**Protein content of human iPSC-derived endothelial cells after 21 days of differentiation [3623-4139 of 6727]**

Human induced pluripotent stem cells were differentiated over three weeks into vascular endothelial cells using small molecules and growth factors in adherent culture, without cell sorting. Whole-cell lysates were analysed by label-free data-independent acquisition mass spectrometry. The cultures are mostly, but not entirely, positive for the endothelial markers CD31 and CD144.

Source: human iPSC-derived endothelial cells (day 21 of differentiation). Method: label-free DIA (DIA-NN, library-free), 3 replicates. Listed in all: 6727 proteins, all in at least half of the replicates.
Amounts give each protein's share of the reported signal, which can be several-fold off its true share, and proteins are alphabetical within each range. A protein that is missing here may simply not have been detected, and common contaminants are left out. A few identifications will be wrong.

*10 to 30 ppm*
AARSD1 (Alanyl-tRNA editing protein Aarsd1); ABAT (4-aminobutyrate aminotransferase, mitochondrial); ABCC4 (ATP-binding cassette sub-family C member 4); ABLIM3 (Actin-binding LIM protein 3); ABR (Active breakpoint cluster region-related protein); ACADS (Short-chain specific acyl-CoA dehydrogenase, mitochondrial); ACAP2 (Arf-GAP with coiled-coil, ANK repeat and PH domain-containing protein 2); ADARB1 (Double-stranded RNA-specific editase 1); ADGRL1 (Adhesion G protein-coupled receptor L1); ADI1 (Acireductone dioxygenase); AGO3/AGO4/AGO2/… (Protein argonaute-3); AGPAT2 (1-acyl-sn-glycerol-3-phosphate acyltransferase beta); AGPAT4 (1-acyl-sn-glycerol-3-phosphate acyltransferase delta); AK4 (Adenylate kinase 4, mitochondrial); AKAP10 (A-kinase anchor protein 10, mitochondrial); ALG12 (Dol-P-Man:Man(7)GlcNAc(2)-PP-Dol alpha-1,6-mannosyltransferase); ALG6 (Dolichyl pyrophosphate Man9GlcNAc2 alpha-1,3-glucosyltransferase); AMOTL1 (Angiomotin-like protein 1); ANAPC1 (Anaphase-promoting complex subunit 1); ANK3 (Ankyrin-3); ANKLE2 (Ankyrin repeat and LEM domain-containing protein 2); ANKRD1 (Ankyrin repeat domain-containing protein 1); ANKRD17 (Ankyrin repeat domain-containing protein 17); ANKRD50 (Ankyrin repeat domain-containing protein 50); ANKRD52 (Serine/threonine-protein phosphatase 6 regulatory ankyrin repeat subunit C); AP1S2 (AP-1 complex subunit sigma-2); AP5Z1 (AP-5 complex subunit zeta-1); APOL2 (Apolipoprotein L2).
APPL1 (DCC-interacting protein 13-alpha); ARHGAP24 (Rho GTPase-activating protein 24); ARHGAP29 (Rho GTPase-activating protein 29); ARHGAP31 (Rho GTPase-activating protein 31); ARHGAP5 (Rho GTPase-activating protein 5); ARID1A (AT-rich interactive domain-containing protein 1A); ARL10 (ADP-ribosylation factor-like protein 10); ARMC1 (Armadillo repeat-containing protein 1); ARMH3 (Armadillo-like helical domain-containing protein 3); ARSK (Arylsulfatase K); ASCC1 (Activating signal cointegrator 1 complex subunit 1); ATF7IP (Activating transcription factor 7-interacting protein 1); ATG101 (Autophagy-related protein 101); ATL1 (Atlastin-1); ATOX1 (Copper transport protein ATOX1); ATP13A2 (Polyamine-transporting ATPase 13A2); ATP5F1D (ATP synthase F(1) complex subunit delta, mitochondrial); ATPAF1 (ATP synthase mitochondrial F1 complex assembly factor 1); B3GALNT2 (UDP-GalNAc:beta-1,3-N-acetylgalactosaminyltransferase 2); BABAM1 (BRISC and BRCA1-A complex member 1); BANF1 (Barrier-to-autointegration factor); BAZ1A (Bromodomain adjacent to zinc finger domain protein 1A); BCHE (Cholinesterase); BCL2L13 (Bcl-2-like protein 13); BICD2 (Protein bicaudal D homolog 2); BIRC6 (Dual E2 ubiquitin-conjugating enzyme/E3 ubiquitin-protein ligase BIRC6); BNIP2 (BCL2/adenovirus E1B 19 kDa protein-interacting protein 2); BPTF (Nucleosome-remodeling factor subunit BPTF).
BRD4 (Bromodomain-containing protein 4); BROX (BRO1 domain-containing protein BROX); BTN2A1 (Butyrophilin subfamily 2 member A1); C1orf198 (Uncharacterized protein C1orf198); C5orf24 (UPF0461 protein C5orf24); C8orf33 (UPF0488 protein C8orf33); C9JQL5 (Putative dispanin subfamily A member 2d); CALHM5 (Calcium homeostasis modulator protein 5); CAPN5 (Calpain-5); CASTOR2 (Cytosolic arginine sensor for mTORC1 subunit 2); CBFB (Core-binding factor subunit beta); CCDC134 (Coiled-coil domain-containing protein 134); CCDC50 (Coiled-coil domain-containing protein 50); CCNYL1/CCNY (Cyclin-Y-like protein 1); CCT6B (T-complex protein 1 subunit zeta-2); CD109 (CD109 antigen); CD14 (Monocyte differentiation antigen CD14); CD274 (Programmed cell death 1 ligand 1); CD47 (Leukocyte surface antigen CD47); CDC27 (Cell division cycle protein 27 homolog); CDK1 (Cyclin-dependent kinase 1); CDKAL1 (Threonylcarbamoyladenosine tRNA methylthiotransferase); CERT1 (Ceramide transfer protein); CFAP298 (Cilia- and flagella-associated protein 298); CHCHD2 (Coiled-coil-helix-coiled-coil-helix domain-containing protein 2); CHD2 (Chromodomain-helicase-DNA-binding protein 2); CHMP7 (Charged multivesicular body protein 7); CHSY1 (Chondroitin sulfate synthase 1).
CIAPIN1 (Anamorsin); CIP2A (Protein CIP2A); CLCN3 (H(+)/Cl(-) exchange transporter 3); CLCN4/CLCN5 (H(+)/Cl(-) exchange transporter 4); CLIP1 (CAP-Gly domain-containing linker protein 1); CNOT3 (CCR4-NOT transcription complex subunit 3); CNTNAP1 (Contactin-associated protein 1); CNTNAP5 (Contactin-associated protein-like 5); COG7 (Conserved oligomeric Golgi complex subunit 7); COMMD2 (COMM domain-containing protein 2); COQ8A (Atypical kinase COQ8A, mitochondrial); COX6C (Cytochrome c oxidase subunit 6C); CPA4 (Carboxypeptidase A4); CPNE8 (Copine-8); CRBN (Protein cereblon); CRIM1 (Cysteine-rich motor neuron 1 protein); CROCC (Rootletin); CRYZL1 (Quinone oxidoreductase-like protein 1); CSGALNACT2 (Chondroitin sulfate N-acetylgalactosaminyltransferase 2); CTDP1 (RNA polymerase II subunit A C-terminal domain phosphatase); CUSTOS (Protein CUSTOS); CUTA (Protein CutA); CWF19L1 (CWF19-like protein 1); CYFIP2 (Cytoplasmic FMR1-interacting protein 2); DAG1 (Dystroglycan 1); DAXX (Death domain-associated protein 6); DBR1 (Lariat debranching enzyme); DCAF13 (DDB1- and CUL4-associated factor 13).
DCPS (m7GpppX diphosphatase); DCTN6 (Dynactin subunit 6); DDX31 (ATP-dependent DNA helicase DDX31); DDX55 (ATP-dependent RNA helicase DDX55); DENND10 (DENN domain-containing protein 10); DHTKD1 (2-oxoadipate dehydrogenase complex component E1); DHX37 (Probable ATP-dependent RNA helicase DHX37); DHX8 (ATP-dependent RNA helicase DHX8); DIAPH2 (Protein diaphanous homolog 2); DLC1 (Rho GTPase-activating protein 7); DNAAF10 (Dynein axonemal assembly factor 10); DNAJC2 (DnaJ homolog subfamily C member 2); DNAJC30 (DnaJ homolog subfamily C member 30, mitochondrial); DNASE2 (Deoxyribonuclease-2-alpha); DNMT1 (DNA (cytosine-5)-methyltransferase 1); DNPEP (Aspartyl aminopeptidase); DNTTIP2 (Deoxynucleotidyltransferase terminal-interacting protein 2); DOCK10 (Dedicator of cytokinesis protein 10); DTX2 (Probable E3 ubiquitin-protein ligase DTX2); DYNLT3 (Dynein light chain Tctex-type 3); ECSIT (Evolutionarily conserved signaling intermediate in Toll pathway, mitochondrial); EGFR (Epidermal growth factor receptor); EIF2AK4 (eIF-2-alpha kinase GCN2); ELOA (Elongin-A); ELP3 (Elongator complex protein 3); ENSA (Alpha-endosulfine); EPHB4 (Ephrin type-B receptor 4); EPS15L1 (Epidermal growth factor receptor substrate 15-like 1).
EPS8L2 (Epidermal growth factor receptor kinase substrate 8-like protein 2); ERAL1 (GTPase Era, mitochondrial); ERC1 (ELKS/Rab6-interacting/CAST family member 1); ERMP1 (Endoplasmic reticulum metallopeptidase 1); ESF1 (ESF1 homolog); FAM8A1 (Protein FAM8A1); FAM91A1 (Protein FAM91A1); FAR1 (Fatty acyl-CoA reductase 1); FARS2 (Phenylalanine--tRNA ligase, mitochondrial); FBXL20 (F-box/LRR-repeat protein 20); FBXO22 (F-box only protein 22); FEN1 (Flap endonuclease 1); FERMT3 (Fermitin family homolog 3); FGD5 (FYVE, RhoGEF and PH domain-containing protein 5); FHIP2A (FHF complex subunit HOOK interacting protein 2A); FHL3 (Four and a half LIM domains protein 3); FMNL2 (Formin-like protein 2); FMR1 (Fragile X messenger ribonucleoprotein 1); FN3KRP (Ketosamine-3-kinase); FOXP1 (Forkhead box protein P1); FOXRED1 (FAD-dependent oxidoreductase domain-containing protein 1); FTSJ1 (tRNA (cytidine(32)/guanosine(34)-2'-O)-methyltransferase); GALNT4 (Polypeptide N-acetylgalactosaminyltransferase 4); GAN (Gigaxonin); GASK1B (Golgi-associated kinase 1B); GATAD2A (Transcriptional repressor p66-alpha); GATM (Glycine amidinotransferase, mitochondrial); GCA (Grancalcin).
GCLC (Glutamate--cysteine ligase catalytic subunit); GDAP2 (Ganglioside-induced differentiation-associated protein 2); GDE1 (Glycerophosphodiester phosphodiesterase 1); GEMIN4 (Gem-associated protein 4); GET4 (Golgi to ER traffic protein 4 homolog); GIPC2 (PDZ domain-containing protein GIPC2); GK/GK3/GK2 (Glycerol kinase); GLA (Alpha-galactosidase A); GLE1 (mRNA export factor GLE1); GLMN (Glomulin); GNB1L (Guanine nucleotide-binding protein subunit beta-like protein 1); GOLGA5 (Golgin subfamily A member 5); GPD1L (Glycerol-3-phosphate dehydrogenase 1-like protein); GPHN (Gephyrin); GSTM2 (Glutathione S-transferase Mu 2); GTF2B (Transcription initiation factor IIB); GTPBP10 (GTP-binding protein 10); GTPBP2 (GTP-binding protein 2); GUF1 (Translation factor GUF1, mitochondrial); GULP1 (PTB domain-containing engulfment adapter protein 1); HAGH (Hydroxyacylglutathione hydrolase, mitochondrial); HBS1L (HBS1-like protein); HDAC6 (Protein deacetylase HDAC6); HDAC7 (Histone deacetylase 7); HECTD3 (E3 ubiquitin-protein ligase HECTD3); HECW2 (E3 ubiquitin-protein ligase HECW2); HOMER3 (Homer protein homolog 3); HS1BP3 (HCLS1-binding protein 3).
HSD17B7 (3-keto-steroid reductase/17-beta-hydroxysteroid dehydrogenase 7); HSPBP1 (Hsp70-binding protein 1); HTT (Huntingtin); IFI35 (Interferon-induced 35 kDa protein); INHBA (Inhibin beta A chain); INPP4A (Inositol polyphosphate-4-phosphatase type I A); INTS10 (Integrator complex subunit 10); INTS15 (Integrator complex subunit 15); INTS2 (Integrator complex subunit 2); INTS4 (Integrator complex subunit 4); IPO8 (Importin-8); ISCA2 (Iron-sulfur cluster assembly 2 homolog, mitochondrial); ITM2B (Integral membrane protein 2B); ITSN2 (Intersectin-2); KANK1 (KN motif and ankyrin repeat domain-containing protein 1); KCTD5 (BTB/POZ domain-containing protein KCTD5); KIF1B/KIF1A (Kinesin-like protein KIF1B); KIF1C/KIF1B/KIF1A (Kinesin-like protein KIF1C); KIF3A (Kinesin-like protein KIF3A); KIF5C/KIF5B (Kinesin heavy chain isoform 5C); KTI12 (Protein KTI12 homolog); LDLRAP1 (Low density lipoprotein receptor adapter protein 1); LGALS7 (Galectin-7); LGALS9 (Galectin-9); LIG4 (DNA ligase 4); LIN7C (Protein lin-7 homolog C); LRRFIP2 (Leucine-rich repeat flightless-interacting protein 2); LRSAM1 (E3 ubiquitin-protein ligase LRSAM1).
LRWD1 (Leucine-rich repeat and WD repeat-containing protein 1); LUC7L (Putative RNA-binding protein Luc7-like 1); LYPLAL1 (Lysophospholipase-like protein 1); MAEA (E3 ubiquitin-protein transferase MAEA); MAGED1 (Melanoma-associated antigen D1); MAN1A1 (Mannosyl-oligosaccharide 1,2-alpha-mannosidase IA); MAPRE3 (Microtubule-associated protein RP/EB family member 3); MARK3 (MAP/microtubule affinity-regulating kinase 3); MARS2 (Methionine--tRNA ligase, mitochondrial); MBD1 (Methyl-CpG-binding domain protein 1); MCAT (Malonyl-CoA-acyl carrier protein transacylase, mitochondrial); MCM2 (DNA replication licensing factor MCM2); MCM3AP (Germinal-center associated nuclear protein); MCM4 (DNA replication licensing factor MCM4); MCM6 (DNA replication licensing factor MCM6); MCM7 (DNA replication licensing factor MCM7); MDC1 (Mediator of DNA damage checkpoint protein 1); MED23 (Mediator of RNA polymerase II transcription subunit 23); MED24 (Mediator of RNA polymerase II transcription subunit 24); MFAP1 (Microfibrillar-associated protein 1); MFAP2 (Microfibrillar-associated protein 2); MFSD5 (Molybdate-anion transporter); MICU1 (Calcium uptake protein 1, mitochondrial); MICU2 (Calcium uptake protein 2, mitochondrial); MKRN2 (E3 ubiquitin-protein ligase makorin-2); MLYCD (Malonyl-CoA decarboxylase, mitochondrial); MMP16 (Matrix metalloproteinase-16); MON1B (Vacuolar fusion protein MON1 homolog B).
MORF4L2/MORF4L1 (Mortality factor 4-like protein 2); MPDZ (Multiple PDZ domain protein); MPHOSPH8 (M-phase phosphoprotein 8); MRM3 (rRNA methyltransferase 3, mitochondrial); MRPL18 (Large ribosomal subunit protein uL18m); MRPL43 (Large ribosomal subunit protein mL43); MRPL53 (Large ribosomal subunit protein mL53); MRPS15 (Small ribosomal subunit protein uS15m); MRPS26 (Small ribosomal subunit protein mS26); MSRB2 (Methionine-R-sulfoxide reductase B2, mitochondrial); MTFMT (Methionyl-tRNA formyltransferase, mitochondrial); MYL1 (Myosin light chain 1/3, skeletal muscle isoform); MYO10 (Unconventional myosin-X); MYO5C/MYO5A (Unconventional myosin-Vc); MZT2B/MZT2A (Mitotic-spindle organizing protein 2B); NAA30 (N-alpha-acetyltransferase 30); NAA35 (N-alpha-acetyltransferase 35, NatC auxiliary subunit); NACC1 (Nucleus accumbens-associated protein 1); NACC2 (Nucleus accumbens-associated protein 2); NAPRT (Nicotinate phosphoribosyltransferase); NCK1 (SH2/SH3 adapter protein NCK1); NCOA7 (Nuclear receptor coactivator 7); NCOR2 (Nuclear receptor corepressor 2); NDUFAF7 (Protein arginine methyltransferase NDUFAF7, mitochondrial); NEDD4 (E3 ubiquitin-protein ligase NEDD4); NEO1 (Neogenin); NEU2 (Sialidase-2); NFATC2IP (NFATC2-interacting protein).
NKRF (NF-kappa-B-repressing factor); NOA1 (Nitric oxide-associated protein 1); NOP14 (Nucleolar protein 14); NR2F2 (COUP transcription factor 2); NRM (Nurim); NRP2 (Neuropilin-2); NSUN4 (5-cytosine rRNA methyltransferase NSUN4); NSUN5 (28S rRNA (cytosine-C(5))-methyltransferase); NT5C3A (Cytosolic 5'-nucleotidase 3A); NTHL1 (Endonuclease III-like protein 1); NUB1 (NEDD8 ultimate buster 1); NUDT1 (Oxidized purine nucleoside triphosphate hydrolase); NUDT2 (Bis(5'-nucleosyl)-tetraphosphatase [asymmetrical]); NUDT3 (Diphosphoinositol polyphosphate phosphohydrolase 1); NUDT4B/NUDT4 (Diphosphoinositol polyphosphate phosphohydrolase NUDT4B); NUMBL (Numb-like protein); NVL (Nuclear valosin-containing protein-like); OGFOD1 (Prolyl 3-hydroxylase OGFOD1); OTUD6B (Deubiquitinase OTUD6B); OXSM (3-oxoacyl-[acyl-carrier-protein] synthase, mitochondrial); PALS1 (Protein PALS1); PARP9 (Protein mono-ADP-ribosyltransferase PARP9); PAXBP1 (PAX3- and PAX7-binding protein 1); PCID2 (PCI domain-containing protein 2); PDCD1LG2 (Programmed cell death 1 ligand 2); PELO (Protein pelota homolog); PGS1 (CDP-diacylglycerol--glycerol-3-phosphate 3-phosphatidyltransferase, mitochondrial); PI4KB (Phosphatidylinositol 4-kinase beta).
PIGR (Polymeric immunoglobulin receptor); PIN4 (Peptidyl-prolyl cis-trans isomerase NIMA-interacting 4); PIR (Pirin); PKP1 (Plakophilin-1); PLAT (Tissue-type plasminogen activator); PLAUR (Urokinase plasminogen activator surface receptor); PLBD1 (Phospholipase B-like 1); PLCB3 (1-phosphatidylinositol 4,5-bisphosphate phosphodiesterase beta-3); PLPP6 (Polyisoprenoid diphosphate/phosphate phosphohydrolase PLPP6); PLXNA2 (Plexin-A2); PNPLA8 (Calcium-independent phospholipase A2-gamma); POLB (DNA polymerase beta); POLR1E (DNA-directed RNA polymerase I subunit RPA49); POLR2E (DNA-directed RNA polymerases I, II, and III subunit RPABC1); POLR3B (DNA-directed RNA polymerase III subunit RPC2); POM121C/POM121 (Nuclear envelope pore membrane protein POM 121C); POMGNT1 (Protein O-linked-mannose beta-1,2-N-acetylglucosaminyltransferase 1); POMK (Protein O-mannose kinase); PPIL3 (Peptidyl-prolyl cis-trans isomerase-like 3); PPM1A (Protein phosphatase 1A); PPP1R21 (Protein phosphatase 1 regulatory subunit 21); PPP4R3B/PPP4R3A (Serine/threonine-protein phosphatase 4 regulatory subunit 3B); PREPL (Prolyl endopeptidase-like); PRKCD (Protein kinase C delta type); PRMT3 (Protein arginine N-methyltransferase 3); PRPF38A (Pre-mRNA-splicing factor 38A); PRPF39 (Pre-mRNA-processing factor 39); PSMG2 (Proteasome assembly chaperone 2).
PSMG3 (Proteasome assembly chaperone 3); PTBP2 (Polypyrimidine tract-binding protein 2); PTPN14 (Tyrosine-protein phosphatase non-receptor type 14); PTPN23 (Tyrosine-protein phosphatase non-receptor type 23); PUDP (Pseudouridine-5'-phosphatase); PUS3 (tRNA pseudouridine(38/39) synthase); QTRT2 (Queuine tRNA-ribosyltransferase accessory subunit 2); R3HDM4 (R3H domain-containing protein 4); RAB2B (Ras-related protein Rab-2B); RAB43 (Ras-related protein Rab-43); RAB4B (Ras-related protein Rab-4B); RABEPK (Rab9 effector protein with kelch motifs); RAPGEF2 (Rap guanine nucleotide exchange factor 2); RBBP6 (E3 ubiquitin-protein ligase RBBP6); RBBP7 (Histone-binding protein RBBP7); RBBP9 (Serine hydrolase RBBP9); RBM24/RBM38 (RNA-binding protein 24); RBM27 (RNA-binding protein 27); RBM45 (RNA-binding protein 45); RCC1L (RCC1-like G exchanging factor-like protein); RFC2 (Replication factor C subunit 2); RGL2 (Ral guanine nucleotide dissociation stimulator-like 2); RGP1 (RAB6A-GEF complex partner protein 2); RIC1 (Guanine nucleotide exchange factor subunit RIC1); RING1/RNF2 (E3 ubiquitin-protein ligase RING1); RIOX1 (Ribosomal oxygenase 1); RIPK1 (Receptor-interacting serine/threonine-protein kinase 1); RIT1 (GTP-binding protein Rit1).
RMC1 (Regulator of MON1-CCZ1 complex); RNASEH1 (Ribonuclease H1); RNF114 (E3 ubiquitin-protein ligase RNF114); RNF213 (E3 ubiquitin-protein ligase RNF213); RPA3 (Replication protein A 14 kDa subunit); RPAP1 (RNA polymerase II-associated protein 1); RPAP3 (RNA polymerase II-associated protein 3); RPS6KB1 (Ribosomal protein S6 kinase beta-1); RRP7A (Ribosomal RNA-processing protein 7 homolog A); RSBN1 (Lysine-specific demethylase 9); RUFY2 (RUN and FYVE domain-containing protein 2); SAP30BP (SAP30-binding protein); SBF1 (Myotubularin-related protein 5); SBNO1 (Protein strawberry notch homolog 1); SCARF1 (Scavenger receptor class F member 1); SCO1 (Protein SCO1 homolog, mitochondrial); SCRN2 (Secernin-2); SDHC (Succinate dehydrogenase cytochrome b560 subunit, mitochondrial); SEC22A (Vesicle-trafficking protein SEC22a); SELENBP1 (Methanethiol oxidase); SELENOH (Selenoprotein H); SELENOI (Ethanolaminephosphotransferase 1); SEPHS2 (Selenide, water dikinase 2); SERINC3 (Serine incorporator 3); SESN2 (Sestrin-2); SGPP1 (Sphingosine-1-phosphate phosphatase 1); SH3GLB2 (Endophilin-B2); SHMT1 (Serine hydroxymethyltransferase, cytosolic).
SLC25A10 (Mitochondrial dicarboxylate carrier); SLC25A14/SLC25A30 (Brain mitochondrial carrier protein 1); SLC25A15 (Mitochondrial ornithine transporter 1); SLC25A19 (Mitochondrial thiamine pyrophosphate carrier); SLC29A1 (Equilibrative nucleoside transporter 1); SLC30A1 (Proton-coupled zinc antiporter SLC30A1); SLC30A6 (Zinc transporter 6); SLC35B3 (Adenosine 3'-phospho 5'-phosphosulfate transporter 2); SLC38A7 (Sodium-coupled neutral amino acid transporter 7); SLC4A7 (Sodium bicarbonate cotransporter 3); SMAP (Small acidic protein); SMYD5 (Protein-lysine N-trimethyltransferase SMYD5); SNF8 (Vacuolar-sorting protein SNF8); SNRNP27 (U4/U6.U5 small nuclear ribonucleoprotein 27 kDa protein); SNX33 (Sorting nexin-33); SPAG7 (Sperm-associated antigen 7); SPECC1 (Cytospin-B); SPG7 (Mitochondrial inner membrane m-AAA protease component paraplegin); SPPL2B (Signal peptide peptidase-like 2B); SQLE (Squalene monooxygenase); SQOR (Sulfide:quinone oxidoreductase, mitochondrial); SRC (Proto-oncogene tyrosine-protein kinase Src); STAG1 (Cohesin subunit SA-1); STAM2 (Signal transducing adapter molecule 2); STAT5B (Signal transducer and activator of transcription 5B); STAT6 (Signal transducer and activator of transcription 6); STAU2 (Double-stranded RNA-binding protein Staufen homolog 2); STK11 (Serine/threonine-protein kinase STK11).
STK38L (Serine/threonine-protein kinase 38-like); SUGP2 (SURP and G-patch domain-containing protein 2); SYF2 (Pre-mRNA-splicing factor SYF2); SYNE1 (Nesprin-1); TAF6L (TAF6-like RNA polymerase II p300/CBP-associated factor-associated factor 65 kDa subunit 6L); TAOK1 (Serine/threonine-protein kinase TAO1); TAPBP (Tapasin); TATDN1 (Deoxyribonuclease TATDN1); TBC1D2B (TBC1 domain family member 2B); TBC1D5 (TBC1 domain family member 5); TBL1X/TBL1XR1 (F-box-like/WD repeat-containing protein TBL1X); TBL1XR1 (F-box-like/WD repeat-containing protein TBL1XR1); TBP (TATA-box-binding protein); TCF7L1/TCF7L2 (Transcription factor 7-like 1); TDG (G/T mismatch-specific thymine DNA glycosylase); TDP1 (Tyrosyl-DNA phosphodiesterase 1); TENT2 (Poly(A) RNA polymerase GLD2); TERF2IP (Telomeric repeat-binding factor 2-interacting protein 1); THNSL1 (Threonine synthase-like 1); THOC7 (THO complex subunit 7); TIMELESS (Protein timeless homolog); TIMM29 (Mitochondrial import inner membrane translocase subunit Tim29); TIMMDC1 (Complex I assembly factor TIMMDC1, mitochondrial); TKFC (Triokinase/FMN cyclase); TMEM120A (Transmembrane protein 120A); TMEM147 (BOS complex subunit TMEM147); TMEM161A (Transmembrane protein 161A); TMEM209 (Transmembrane protein 209).
TMEM222 (Transmembrane protein 222); TMEM259 (Membralin); TMEM70 (Transmembrane protein 70, mitochondrial); TMLHE (Trimethyllysine dioxygenase, mitochondrial); TMPO (Lamina-associated polypeptide 2, isoform alpha); TMPPE (Transmembrane protein with metallophosphoesterase domain); TMT1A (Thiol S-methyltransferase TMT1A); TNFAIP3 (Tumor necrosis factor alpha-induced protein 3); TNFAIP8L1 (Tumor necrosis factor alpha-induced protein 8-like protein 1); TNPO2 (Transportin-2); TOM1L2 (TOM1-like protein 2); TOP2A (DNA topoisomerase 2-alpha); TP53BP2 (Apoptosis-stimulating of p53 protein 2); TP53RK (EKC/KEOPS complex subunit TP53RK); TPMT (Thiopurine S-methyltransferase); TRAPPC12 (Trafficking protein particle complex subunit 12); TRAPPC8 (Trafficking protein particle complex subunit 8); TRIM27 (Zinc finger protein RFP); TRIM33 (E3 ubiquitin-protein ligase TRIM33); TRIP13 (Pachytene checkpoint protein 2 homolog); TRMT11 (tRNA (guanine(10)-N(2))-methyltransferase TRMT11); TRRAP (Transformation/transcription domain-associated protein); TSC2 (Tuberin); TSPYL1 (Testis-specific Y-encoded-like protein 1); TSTD2 (Thiosulfate sulfurtransferase/rhodanese-like domain-containing protein 2); TTC13 (Tetratricopeptide repeat protein 13); TUBGCP3 (Gamma-tubulin complex component 3); TXLNA (Alpha-taxilin).
UBE2V2 (Ubiquitin-conjugating enzyme E2 variant 2); UBTD1 (Ubiquitin domain-containing protein 1); UCHL3 (Ubiquitin carboxyl-terminal hydrolase isozyme L3); UGCG (Ceramide glucosyltransferase); UHRF2 (E3 ubiquitin-protein ligase UHRF2); VAMP5 (Vesicle-associated membrane protein 5); VASH1 (Tubulinyl-Tyr carboxypeptidase 1); VAT1L (Synaptic vesicle membrane protein VAT-1 homolog-like); VCPIP1 (Deubiquitinating protein VCPIP1); VMP1 (Vacuole membrane protein 1); VPS33A (Vacuolar protein sorting-associated protein 33A); VPS52 (Vacuolar protein sorting-associated protein 52 homolog); VPS8 (Vacuolar protein sorting-associated protein 8 homolog); VWA5A (von Willebrand factor A domain-containing protein 5A); WASF2 (Actin-binding protein WASF2); WDR41 (WD repeat-containing protein 41); WDR44 (WD repeat-containing protein 44); WDR45B (WD repeat domain phosphoinositide-interacting protein 3); WDR48 (WD repeat-containing protein 48); WDR55 (WD repeat-containing protein 55); WDR6 (tRNA (34-2'-O)-methyltransferase regulator WDR6); WDR7 (WD repeat-containing protein 7); WDR70 (WD repeat-containing protein 70); WIPF1 (WAS/WASL-interacting protein family member 1); WIPI2 (WD repeat domain phosphoinositide-interacting protein 2); WRNIP1 (ATPase WRNIP1); XPC (DNA repair protein complementing XP-C cells); XYLT1 (Xylosyltransferase 1).
YTHDC2 (3'-5' RNA helicase YTHDC2); YTHDF1 (YTH domain-containing family protein 1); ZC3H11A (Zinc finger CCCH domain-containing protein 11A); ZC3H14 (Zinc finger CCCH domain-containing protein 14); ZFC3H1 (Zinc finger C3H1 domain-containing protein); ZFYVE21 (Zinc finger FYVE domain-containing protein 21); ZMYM4 (Zinc finger MYM-type protein 4); ZNF219 (Zinc finger protein 219); ZNF281 (Zinc finger protein 281); ZNF326 (DBIRD complex subunit ZNF326); ZNF362 (Zinc finger protein 362); ZNF806; ZPR1 (Zinc finger protein ZPR1).